Agmatine deiminase (OsJ_15109), Oryza sativa

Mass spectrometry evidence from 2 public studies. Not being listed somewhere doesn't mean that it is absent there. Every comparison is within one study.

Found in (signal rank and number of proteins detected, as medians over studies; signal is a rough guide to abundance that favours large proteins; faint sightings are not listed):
  seed [no. 1800 of 6000 (1 study)]
  leaf [no. 3900 of 7700 (2 studies, 2800 to 5000)]

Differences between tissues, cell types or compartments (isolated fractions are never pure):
  seed vs leaf, in Oryza sativa: 1.8× higher (n=3)